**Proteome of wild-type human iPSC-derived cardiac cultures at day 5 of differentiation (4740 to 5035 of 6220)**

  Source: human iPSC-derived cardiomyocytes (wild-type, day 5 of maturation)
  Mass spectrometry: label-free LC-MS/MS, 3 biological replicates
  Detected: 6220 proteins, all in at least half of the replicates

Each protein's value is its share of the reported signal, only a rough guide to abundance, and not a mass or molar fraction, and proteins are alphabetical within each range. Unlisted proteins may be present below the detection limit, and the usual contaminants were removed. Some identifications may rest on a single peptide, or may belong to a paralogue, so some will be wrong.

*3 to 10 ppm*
  A0A1W2PQ13 (Major facilitator superfamily domain containing 14A)
  ABHD13 (Protein ABHD13) [Q7L211]
  ABHD6 (Monoacylglycerol lipase ABHD6) [Q9BV23]
  ABI1 (Abl interactor 1) [Q8IZP0]
  ACAD10 (Acyl-CoA dehydrogenase family member 10) [Q6JQN1]
  ACADS (Short-chain specific acyl-CoA dehydrogenase, mitochondrial) [P16219]
  ACBD7 (Acyl-CoA-binding domain-containing protein 7) [Q8N6N7]
  ADAM9 (Disintegrin and metalloproteinase domain-containing protein 9) [A0A7I2YQ97]
  ADSS1 (Adenylosuccinate synthetase isozyme 1) [Q8N142]
  AFG2B (ATPase family gene 2 protein homolog B) [Q9BVQ7]
  AGPAT5 (1-acyl-sn-glycerol-3-phosphate acyltransferase epsilon) [Q9NUQ2]
  AGRN (Agrin) [O00468]
  AKT2 (RAC-beta serine/threonine-protein kinase) [P31751]
  ALPK3 (Alpha-protein kinase 3) [Q96L96]
  AMPD2 (AMP deaminase 2) [Q01433]
  ANKS1A (Ankyrin repeat and SAM domain-containing protein 1A) [A0A3B3ISP1]
  ANTXR1 (Anthrax toxin receptor 1) [Q9H6X2]
  AP3S2 (AP-3 complex subunit sigma-2) [H0YLI7]
  APLF (Aprataxin and PNK-like factor) [E9PRH6]
  ARHGEF5 (Rho guanine nucleotide exchange factor 5) [A0A2R8YF49]
  ARID3B (AT-rich interactive domain-containing protein 3B) [Q8IVW6]
  ARL6 (ADP-ribosylation factor-like protein 6) [C9IZ13]
  ASCC1 (Activating signal cointegrator 1 complex subunit 1) [Q8N9N2]
  ASPN (Asporin) [Q9BXN1]
  ATG2B (Autophagy-related protein 2 homolog B) [Q96BY7]
  ATG9A (Autophagy-related protein 9A) [Q7Z3C6]
  ATP6V1C1 (V-type proton ATPase subunit C 1) [P21283]
  AVL9 (Late secretory pathway protein AVL9 homolog) [B8ZZW5]
  AXL (Tyrosine-protein kinase receptor UFO) [P30530]
  B3GLCT (Beta-1,3-glucosyltransferase) [Q6Y288]
  BDH2 (Dehydrogenase/reductase SDR family member 6) [Q9BUT1]
  BOD1L1 (Biorientation of chromosomes in cell division protein 1-like 1) [Q8NFC6]
  CAND2 (Cullin-associated NEDD8-dissociated protein 2) [O75155]
  CARNMT1 (Carnosine N-methyltransferase) [Q5T8U9]
  CASP2 (Caspase-2) [P42575]
  CBLB (E3 ubiquitin-protein ligase CBL) [A0A2R8YFD4]
  CCDC91 (Coiled-coil domain-containing protein 91) [F5GWB1]
  CCN2 (CCN family member 2) [P29279]
  CDCA2 (Cell division cycle-associated protein 2) [E9PEI0]
  CDCA7L (Cell division cycle-associated 7-like protein) [Q96GN5]
  CEP85 (Centrosomal protein of 85 kDa) [Q6P2H3]
  CHPF (Chondroitin sulfate synthase 2) [Q8IZ52]
  CIT (Citron Rho-interacting kinase) [O14578]
  CLIC5 (Chloride intracellular channel protein 5) [Q9NZA1]
  CLPTM1L (Lipid scramblase CLPTM1L) [Q96KA5]
  CLSTN1 (Calsyntenin-1) [O94985]
  CNNM3 (Metal transporter CNNM3) [Q8NE01]
  CNOT3 (CCR4-NOT transcription complex subunit 3) [O75175]
  COA1 (Cytochrome c oxidase assembly factor 1 homolog) [Q9GZY4]
  COG8 (Conserved oligomeric Golgi complex subunit 8) [Q96MW5]
  COMTD1 (Catechol O-methyltransferase domain-containing protein 1) [Q86VU5]
  COX5B (Cytochrome c oxidase subunit 5B, mitochondrial) [P10606]
  CPM (Carboxypeptidase M) [P14384]
  CRADD (Death domain-containing protein CRADD) [P78560]
  CRYBG3 (Very large A-kinase anchor protein) [Q68DQ2]
  CSNK1G3 (Casein kinase I isoform gamma-3) [Q9Y6M4]
  CSRP1 (Cysteine and glycine-rich protein 1) [P21291]
  CST3 (Cystatin-C) [P01034]
  CTDSPL2 (CTD small phosphatase-like protein 2) [Q05D32]
  CTSS (Cathepsin S) [A0A7P0T8U1]
  CUL7 (Cullin-7) [Q14999]
  CYP27A1 (Sterol 26-hydroxylase, mitochondrial) [Q02318]
  DAAM1 (Disheveled-associated activator of morphogenesis 1) [Q9Y4D1]
  DAPK1 (Death-associated protein kinase 1) [P53355]
  DDX12P (Putative ATP-dependent DNA helicase DDX12) [Q92771]
  DHX33 (ATP-dependent RNA helicase DHX33) [Q9H6R0]
  DPP7 (Dipeptidyl peptidase 2) [Q9UHL4]
  DPY19L4 (Probable C-mannosyltransferase DPY19L4) [Q7Z388]
  DPYS (Dihydropyrimidinase) [Q14117]
  DROSHA (Ribonuclease 3) [Q9NRR4]
  DSN1 (Kinetochore-associated protein DSN1 homolog) [Q9H410]
  ECT2 (Protein ECT2) [Q9H8V3]
  EFHD2 (EF-hand domain-containing protein D2) [H0Y4Y4]
  EHHADH (Peroxisomal bifunctional enzyme) [Q08426]
  EIF2AK3 (Eukaryotic translation initiation factor 2-alpha kinase 3) [Q9NZJ5]
  EIF2B4 (Translation initiation factor eIF-2B subunit delta) [E7ERK9]
  ELP2 (Elongator complex protein 2) [Q6IA86]
  EPHB3 (Ephrin type-B receptor 3) [P54753]
  EPS8L1 (Epidermal growth factor receptor kinase substrate 8-like protein 1) [B4DKV7]
  ERCC6L (DNA excision repair protein ERCC-6-like) [Q2NKX8]
  ERICH1 (Glutamate-rich protein 1) [Q86X53]
  ESRP2 (Epithelial splicing regulatory protein 2) [Q9H6T0]
  EXD2 (Exonuclease 3'-5' domain-containing protein 2) [Q9NVH0]
  EXOC6 (Exocyst complex component 6) [B1AP46]
  FANCL (E3 ubiquitin-protein ligase FANCL) [Q9NW38]
  FARS2 (Phenylalanyl-tRNA synthetase) [A0A3B3ITR6]
  FBXO38 (F-box only protein 38) [Q6PIJ6]
  FBXW11 (F-box/WD repeat-containing protein 11) [E5RGC1]
  FCHSD2 (F-BAR and double SH3 domains protein 2) [O94868]
  FGFR1OP2 (FGFR1 oncogene partner 2) [Q9NVK5]
  FHIP1B (FHF complex subunit HOOK-interacting protein 1B) [Q8N612]
  FKBP11 (Peptidylprolyl isomerase) [F8VU90]
  FKBPL (FK506-binding protein-like) [Q9UIM3]
  FNIP2 (Folliculin-interacting protein 2) [Q9P278]
  FRMD6 (FERM domain-containing protein 6) [Q96NE9]
  FRYL (Protein furry homolog-like) [O94915]
  GALT (Galactose-1-phosphate uridylyltransferase) [P07902]
  GEMIN6 (Gem-associated protein 6) [Q8WXD5]
  GIT1 (ARF GTPase-activating protein GIT1) [J3QRU8]
  GMIP (GEM-interacting protein) [Q9P107]
  GNB5 (Guanine nucleotide-binding protein subunit beta-5) [H0YNW7]
  GRAMD1A (Protein Aster-A) [Q96CP6]
  GSDMD (Gasdermin-D) [P57764]
  GTPBP10 (GTP-binding protein 10) [A4D1E9]
  GTPBP3 (5-taurinomethyluridine-[tRNA] synthase subunit GTPB3, mitochondrial) [Q969Y2]
  GXYLT1 (Glucoside xylosyltransferase 1) [Q4G148]
  H7C0S8 (RPOL4c domain-containing protein)
  HACE1 (E3 ubiquitin-protein ligase HACE1) [Q8IYU2]
  HAPLN1 (Hyaluronan and proteoglycan link protein 1) [P10915]
  HELZ2 (3'-5' exoribonuclease HELZ2) [Q9BYK8]
  HMMR (Hyaluronan mediated motility receptor) [O75330]
  HSPBAP1 (HSPB1-associated protein 1) [Q96EW2]
  HUS1 (Checkpoint protein HUS1) [O60921]
  IFRD1 (Interferon-related developmental regulator 1) [O00458]
  IL17RD (Interleukin-17 receptor D) [Q8NFM7]
  IMPDH1 (Inosine-5'-monophosphate dehydrogenase 1) [P20839]
  ING2 (Inhibitor of growth protein 2) [C9J4X5]
  INPP1 (Inositol polyphosphate 1-phosphatase) [P49441]
  INTS10 (Integrator complex subunit 10) [Q9NVR2]
  IQSEC1 (IQ motif and SEC7 domain-containing protein 1) [A0A2R8Y695]
  ITFG2 (KICSTOR complex protein ITFG2) [Q969R8]
  ITM2B (Integral membrane protein 2) [A0A3B3IUC0]
  ITM2C (Integral membrane protein 2) [B8ZZM6]
  ITPR2 (Inositol 1,4,5-trisphosphate-gated calcium channel ITPR2) [Q14571]
  JMJD7 (Bifunctional peptidase and (3S)-lysyl hydroxylase JMJD7) [P0C870]
  KANK2 (KN motif and ankyrin repeat domain-containing protein 2) [Q63ZY3]
  KATNA1 (Katanin p60 ATPase-containing subunit A1) [O75449]
  KDM5B ([Histone H3]-trimethyl-L-lysine(4) demethylase) [A0A3B3ITE7]
  KLHL14 (Kelch-like protein 14) [Q9P2G3]
  KLHL3 (Kelch-like protein 3) [D6RH21]
  KLHL41 (Kelch-like protein 41) [O60662]
  KLK14 (Kallikrein M) [A0A1R3UHJ7]
  L1CAM (Neural cell adhesion molecule L1) [P32004]
  LIPE (Hormone-sensitive lipase) [M0QXB1]
  LPIN2 (Phosphatidate phosphatase LPIN2) [Q92539]
  LRCH4 (Leucine-rich repeat and calponin homology domain-containing protein 4) [O75427]
  LRIF1 (Ligand-dependent nuclear receptor-interacting factor 1) [Q5T3J3]
  LRP2 (Low-density lipoprotein receptor-related protein 2) [P98164]
  LRP6 (Low-density lipoprotein receptor-related protein 6) [O75581]
  LRP8 (Low-density lipoprotein receptor-related protein 8) [Q14114]
  LRRC47 (Leucine-rich repeat-containing protein 47) [Q8N1G4]
  LYPLAL1 (Lysophospholipase-like protein 1) [Q5VWZ2]
  MAN1B1 (alpha-1,2-Mannosidase) [H0YG20]
  MANEA (Glycoprotein endo-alpha-1,2-mannosidase) [Q5SRI9]
  MAP3K2 (Mitogen-activated protein kinase kinase kinase 2) [Q9Y2U5]
  MAP3K20 (Mitogen-activated protein kinase kinase kinase 20) [Q9NYL2]
  MAP7D1 (MAP7 domain-containing protein 1) [Q3KQU3]
  MARS2 (Methionine--tRNA ligase, mitochondrial) [Q96GW9]
  MARVELD2 (MARVEL domain-containing protein 2) [Q8N4S9]
  MASTL (Serine/threonine-protein kinase greatwall) [Q96GX5]
  MED18 (Mediator of RNA polymerase II transcription subunit 18) [Q9BUE0]
  MED21 (Mediator of RNA polymerase II transcription subunit 21) [F5H872]
  MEX3D (RNA-binding protein MEX3D) [Q86XN8]
  MGAT1 (Alpha-1,3-mannosyl-glycoprotein 2-beta-N-acetylglucosaminyltransferase) [P26572]
  MICAL1 ([F-actin]-monooxygenase MICAL1) [Q8TDZ2]
  MIOS (GATOR2 complex protein MIOS) [Q9NXC5]
  MMGT1 (ER membrane protein complex subunit 5) [Q8N4V1]
  MPG (3-methyladenine DNA glycosidase) [A2IDA3]
  MPP7 (MAGUK p55 subfamily member 7) [Q5T2T1]
  MRPL15 (Large ribosomal subunit protein uL15m) [Q9P015]
  MRPL54 (Large ribosomal subunit protein mL54) [Q6P161]
  MRPS25 (Small ribosomal subunit protein mS25) [P82663]
  MT-ND5 (NADH-ubiquinone oxidoreductase chain 5) [P03915]
  MTM1 (Myotubularin) [Q13496]
  MUC5B (Mucin-5B) [Q9HC84]
  MYH14 (Myosin-14) [Q7Z406]
  NCOR1 (Nuclear receptor corepressor 1) [O75376]
  NCOR2 (Nuclear receptor corepressor 2) [C9JE98]
  NDUFAF1 (Complex I intermediate-associated protein 30, mitochondrial) [H0YNN4]
  NDUFAF6 (NADH dehydrogenase (ubiquinone) complex I, assembly factor 6) [A0A075B6P0]
  NFRKB (Nuclear factor related to kappa-B-binding protein) [Q6P4R8]
  NFYA (Nuclear transcription factor Y subunit alpha) [P23511]
  NLRX1 (NLR family member X1) [Q86UT6]
  NME3 (Nucleoside diphosphate kinase 3) [Q13232]
  NMNAT1 (Nicotinamide/nicotinic acid mononucleotide adenylyltransferase 1) [Q9HAN9]
  NOL4L (Nucleolar protein 4-like) [A0A087X0N3]
  NOVA1 (RNA-binding protein Nova-1) [P51513]
  NRDE2 (Nuclear exosome regulator NRDE2) [Q9H7Z3]
  NSD1 (Histone-lysine N-methyltransferase, H3 lysine-36 specific) [Q96L73]
  OFD1 (Centriole and centriolar satellite protein OFD1) [O75665]
  OS9 (Protein OS-9) [Q13438]
  OSBPL3 (Oxysterol-binding protein-related protein 3) [Q9H4L5]
  OSGEPL1 (tRNA N6-adenosine threonylcarbamoyltransferase, mitochondrial) [Q9H4B0]
  OTUD7B (OTU domain-containing protein 7B) [Q6GQQ9]
  OXSM (3-oxoacyl-[acyl-carrier-protein] synthase, mitochondrial) [Q9NWU1]
  PCDH18 (Protocadherin-18) [B4DLR6]
  PCDHB8 (Protocadherin beta-8) [Q9UN66]
  PDCD2L (Programmed cell death protein 2-like) [Q9BRP1]
  PFKFB4 (6-phosphofructo-2-kinase/fructose-2,6-bisphosphatase 4) [Q16877]
  PHC2 (Polyhomeotic-like protein 2) [A0A0A0MSI2]
  PHYHD1 (Phytanoyl-CoA dioxygenase domain-containing protein 1) [Q5SRE7]
  PI4K2B (Phosphatidylinositol 4-kinase type 2-beta) [Q8TCG2]
  PI4KB (Phosphatidylinositol 4-kinase beta) [A0A0B4J1S8]
  PIGU (GPI-anchor transamidase component PIGU) [Q9H490]
  PIH1D1 (PIH1 domain-containing protein 1) [M0R3A4]
  PIKFYVE (1-phosphatidylinositol 3-phosphate 5-kinase) [Q9Y2I7]
  PINX1 (PIN2/TERF1-interacting telomerase inhibitor 1) [Q96BK5]
  PISD (Phosphatidylserine decarboxylase proenzyme, mitochondrial) [Q9UG56]
  PITPNM1 (Membrane-associated phosphatidylinositol transfer protein 1) [O00562]
  PLCB1 (1-phosphatidylinositol 4,5-bisphosphate phosphodiesterase) [A0A087WT80]
  PLEKHA1 (Pleckstrin homology domain-containing family A member 1) [Q5RGS4]
  PLEKHM2 (Pleckstrin homology domain-containing family M member 2) [Q8IWE5]
  PNKD (Probable thioesterase PNKD) [Q8N490]
  PNPLA4 (Patatin-like phospholipase domain-containing protein 4) [P41247]
  PNPO (Pyridoxine-5'-phosphate oxidase) [Q9NVS9]
  POGLUT1 (Protein O-glucosyltransferase 1) [Q8NBL1]
  PPP6R1 (Serine/threonine-protein phosphatase 6 regulatory subunit 1) [Q9UPN7]
  PRR36 (Proline-rich protein 36) [Q9H6K5]
  PTGR2 (Prostaglandin reductase 2) [Q8N8N7]
  PXMP2 (Peroxisomal membrane protein 2) [F5H4N4]
  QSOX2 (Sulfhydryl oxidase 2) [Q6ZRP7]
  RAB3IL1 (Guanine nucleotide exchange factor for Rab-3A) [Q8TBN0]
  RAB3IP (Rab-3A-interacting protein) [Q96QF0]
  RAB43 (Ras-related protein Rab-43) [C9JFM7]
  RAD51 (DNA repair protein RAD51 homolog 1) [Q06609]
  RALGPS2 (Ras-specific guanine nucleotide-releasing factor RalGPS2) [Q86X27]
  RAPH1 (Ras association (RalGDS/AF-6) and pleckstrin homology domains 1, isoform CRA_b) [C9K0J5]
  RBMX2 (RNA-binding motif protein, X-linked 2) [Q5JY83]
  RC3H1 (Roquin-1) [Q5TC82]
  REEP5 (Receptor expression-enhancing protein) [B7Z510]
  RICTOR (Rapamycin-insensitive companion of mTOR) [Q6R327]
  RNASEH2A (Ribonuclease H2 subunit A) [O75792]
  RPL34 (Large ribosomal subunit protein eL34) [P49207]
  RPS19 (Small ribosomal subunit protein eS19) [P39019]
  RPS25 (Small ribosomal subunit protein eS25) [P62851]
  RRAS (Ras-related protein R-Ras) [P10301]
  RXRB (Retinoic acid receptor RXR-beta) [P28702]
  S100A10 (Protein S100-A10) [P60903]
  S100A14 (Protein S100-A14) [Q9HCY8]
  SCAMP1 (Secretory carrier-associated membrane protein 1) [O15126]
  SEC61B (Protein transport protein Sec61 subunit beta) [S4R3B5]
  SETD7 (Histone-lysine N-methyltransferase SETD7) [Q8WTS6]
  SH3BGRL (Adapter SH3BGRL) [O75368]
  SIGMAR1 (Sigma 1-type opioid receptor) [Q5T1J1]
  SINHCAF (SIN3-HDAC complex-associated factor) [Q9NP50]
  SIPA1L2 (Signal-induced proliferation-associated 1-like protein 2) [A0A6Q8PFQ0]
  SMYD3 (Histone-lysine N-methyltransferase SMYD3) [Q9H7B4]
  SNAPC3 (snRNA-activating protein complex subunit 3) [Q92966]
  SNRPG (Small nuclear ribonucleoprotein G) [Q49AN9]
  SNTB2 (Beta-2-syntrophin) [Q13425]
  SPIRE1 (Protein spire homolog 1) [J3KNG6]
  SPRYD4 (SPRY domain-containing protein 4) [Q8WW59]
  STARD7 (StAR-related lipid transfer protein 7, mitochondrial) [Q9NQZ5]
  STIM1 (Stromal interaction molecule 1) [H0YDB2]
  STK17A (Serine/threonine-protein kinase 17A) [Q9UEE5]
  STOM (Stomatin) [P27105]
  SUMO1 (Small ubiquitin-related modifier 1) [P63165]
  SUMO3 (Small ubiquitin-related modifier 3) [A8MU27]
  SVEP1 (Sushi, von Willebrand factor type A, EGF and pentraxin domain-containing protein 1) [Q4LDE5]
  SYAP1 (Synapse-associated protein 1) [Q96A49]
  SYF2 (Pre-mRNA-splicing factor SYF2) [O95926]
  TAF4 (Transcription initiation factor TFIID subunit 4) [O00268]
  TAF5 (Transcription initiation factor TFIID subunit 5) [Q15542]
  TERF2IP (Telomeric repeat-binding factor 2-interacting protein 1) [Q9NYB0]
  TFDP2 (Transcription factor Dp-2) [Q14188]
  TMEM165 (GDT1 family protein) [V9GY93]
  TMEM33 (Transmembrane protein 33) [P57088]
  TNNC1 (Troponin C, slow skeletal and cardiac muscles) [P63316]
  TOR1AIP1 (Torsin-1A-interacting protein 1) [Q5JTV8]
  TOR1B (Torsin-1B) [O14657]
  TOR2A (Torsin-2A) [Q5JU69]
  TRAPPC12 (Trafficking protein particle complex subunit 12) [Q8WVT3]
  TRAPPC4 (Trafficking protein particle complex subunit) [J3KP27]
  TRIM56 (E3 ubiquitin-protein ligase TRIM56) [Q9BRZ2]
  TRMT1 (tRNA (guanine(26)-N(2))-dimethyltransferase) [Q9NXH9]
  TRMT61B (tRNA (adenine(58)-N(1))-methyltransferase, mitochondrial) [Q9BVS5]
  TRPM7 (Transient receptor potential cation channel subfamily M member 7) [Q96QT4]
  TRUB1 (Pseudouridylate synthase TRUB1) [Q8WWH5]
  TTC33 (Tetratricopeptide repeat protein 33) [Q6PID6]
  TUBGCP3 (Gamma-tubulin complex component 3) [Q96CW5]
  TUT4 (Terminal uridylyltransferase 4) [Q5TAX3]
  TXLNB (Beta-taxilin) [Q8N3L3]
  TXNDC15 (Thioredoxin domain-containing protein 15) [H0Y997]
  UBE2D1 (Ubiquitin-conjugating enzyme E2 D1) [P51668]
  UBL5 (Ubiquitin-like protein 5) [Q9BZL1]
  UBR3 (E3 ubiquitin-protein ligase UBR3) [Q6ZT12]
  ULK3 (Serine/threonine-protein kinase ULK3) [Q6PHR2]
  UQCRH (Cytochrome b-c1 complex subunit 6, mitochondrial) [P07919]
  URB1 (Nucleolar pre-ribosomal-associated protein 1) [O60287]
  USP34 (Ubiquitin carboxyl-terminal hydrolase 34) [Q70CQ2]
  VANGL2 (Vang-like protein 2) [Q9ULK5]
  VCAM1 (Vascular cell adhesion protein 1) [P19320]
  VPS28 (Vacuolar protein sorting-associated protein 28 homolog) [E9PM90]
  VPS41 (Vacuolar protein sorting-associated protein 41 homolog) [P49754]
  WASHC2A (WASH complex subunit 2A) [E7ESD2]
  WDR59 (GATOR2 complex protein WDR59) [Q6PJI9]
  XIRP1 (Xin actin-binding repeat-containing protein 1) [Q702N8]
  XPC (DNA repair protein complementing XP-C cells) [Q01831]
  YAP1 (Transcriptional coactivator YAP1) [P46937]
  YTHDF2 (YTH domain-containing family protein 2) [Q9Y5A9]
  YTHDF3 (YTH domain-containing family protein 3) [A0A087WY31]
  ZC3H7A (Zinc finger CCCH domain-containing protein 7A) [Q8IWR0]
  ZCCHC17 (Nucleolar protein of 40 kDa) [A0A087WYF0]
  ZDHHC17 (Palmitoyltransferase ZDHHC17) [Q8IUH5]
  ZNF219 (Zinc finger protein 219) [Q9P2Y4]
  ZNF512 (Zinc finger protein 512) [Q96ME7]